## Gamma-glutamylputrescine oxidase (PP_2448) in Pseudomonas putida [Q88K44]

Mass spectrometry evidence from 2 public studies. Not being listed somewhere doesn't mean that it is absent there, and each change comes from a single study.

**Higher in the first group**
Pseudomonas putida KT2440 wild-type strain cultures; acetate vs glucose as carbon source: 3-fold (n=3)

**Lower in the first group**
Pseudomonas putida KT2440 engineered strain 2595; 24 h vs 8 h in deepwell plates: 6-fold (n=3)
Pseudomonas putida KT2440 engineered strain 2595; 48 h vs 8 h in deepwell plates: 4.2-fold (n=3)
Pseudomonas putida KT2440 engineered strain 2595; 48 h vs 8 h in tubes: 5.6-fold (n=3)